eagT6 – Effector EagT6, Pseudomonas aeruginosa [Q9I738]

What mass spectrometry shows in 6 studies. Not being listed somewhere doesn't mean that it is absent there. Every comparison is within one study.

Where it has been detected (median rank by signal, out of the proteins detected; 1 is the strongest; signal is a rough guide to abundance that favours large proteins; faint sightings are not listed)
- cultured cells: rank 1300 of 3500 (6 studies, 770 to 1900)
- cultured cells (Pseudomonas aeruginosa with Pseudomonas phage phiKZ): rank 1800 of 3300 (1 study)

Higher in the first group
- carbenicillin (4 h) vs untreated 4 h control, in Pseudomonas aeruginosa clinical isolate LESB58 grown in cation-adjusted Mueller-Hinton broth: 4.8-fold (n=4)
- carbenicillin (4 h) vs untreated 4 h control, in Pseudomonas aeruginosa clinical isolate LESlike1 grown in cation-adjusted Mueller-Hinton broth: 22-fold (n=4)